## LANCL2, LanC like 2 in Macaca fascicularis [A0A7N9D691]

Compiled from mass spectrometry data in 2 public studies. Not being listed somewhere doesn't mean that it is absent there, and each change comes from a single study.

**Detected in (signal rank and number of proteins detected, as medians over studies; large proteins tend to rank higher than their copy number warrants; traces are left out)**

- cerebral cortex	rank 460 of 5300 (1 study)
- spinal cord	rank 670 of 5200 (1 study)

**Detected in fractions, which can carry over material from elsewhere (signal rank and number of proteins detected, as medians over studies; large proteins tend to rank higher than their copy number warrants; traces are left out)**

- cerebral cortex, synaptosomes	rank 1500 of 7900 (1 study)